# CAND1 – Cullin-associated NEDD8-dissociated protein 1 in Arabidopsis thaliana

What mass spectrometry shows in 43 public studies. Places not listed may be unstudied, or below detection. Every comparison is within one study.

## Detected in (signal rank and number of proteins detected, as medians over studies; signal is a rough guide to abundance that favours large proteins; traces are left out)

* cell suspension culture | rank 160 of 4800 (1 study)
* cultured cells | rank 340 of 3500 (3 studies, 100 to 1000)
* mature pollen | rank 520 of 3700 (1 study)
* root | rank 860 of 5700 (6 studies, 450 to 1900)
* seed | rank 1000 of 7800 (1 study)
* leaf epidermis | rank 970 of 3700 (1 study)
* leaf epidermis (Arabidopsis thaliana with Fusarium graminearum) | rank 1100 of 3600 (1 study)
* whole plant | rank 1300 of 4800 (4 studies, 1200 to 3000)
* seedling | rank 1700 of 4500 (14 studies, middle half 1300 to 2200)
* dry seed | rank 1600 of 2800 (1 study)
* shoot | rank 2100 of 4400 (5 studies, 1200 to 2500)
* leaf | rank 2100 of 3700 (3 studies, 1500 to 2300)

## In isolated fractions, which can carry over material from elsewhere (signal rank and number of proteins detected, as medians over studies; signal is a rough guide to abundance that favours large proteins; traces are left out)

* cell suspension culture, soluble fraction | rank 240 of 6000 (1 study)
* leaf, membranes | rank 180 of 1500 (1 study)
* cotyledon, soluble fraction | rank 410 of 1800 (1 study)
* seed, polysomes | rank 880 of 6400 (1 study)
* cultured cells, clathrin-coated vesicles | rank 800 of 3400 (1 study)
* seed, monosomes | rank 1100 of 6300 (1 study)

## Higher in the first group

* leaves of 28-day-old Arabidopsis thaliana plants; pNHP1 line vs wild type: 2.2x (n=3)
* leaves of 28-day-old Arabidopsis thaliana plants; pNHP2 line vs wild type: 2.1x (n=3)
* seeds of Arabidopsis thaliana accession Col-0; imbibed (48 h) vs freshly harvested seeds, polysomal fraction: 5.2x (n=3)

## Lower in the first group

* whole seedlings of Arabidopsis thaliana Col-0 grown 3 days in the dark; 24 h white light vs 0 h (etiolated): 2x (n=3)
* whole seedlings of Arabidopsis thaliana Col-0 grown 3 days in the dark; 48 h white light vs 0 h (etiolated): 2.2x (n=3)
* whole seedlings of Arabidopsis thaliana Col-0 grown 3 days in the dark; 72 h white light vs 0 h (etiolated): 1.7x (n=3)

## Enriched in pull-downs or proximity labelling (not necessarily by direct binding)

* GFP-trap pull-downs from nuclei of Arabidopsis thaliana shoot tissue; CHR4 pull-down vs YFP alone: 3.8x (n=3)

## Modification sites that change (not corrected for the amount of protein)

* K224 ubiquitination (K-ε-GG) (Q8L5Y6): 10-day-old Arabidopsis thaliana seedlings; dexamethasone (10 µM, 6 h, VND7 induction) vs mock, in VND7-VP16-GR line: 2.7x lower (n=4)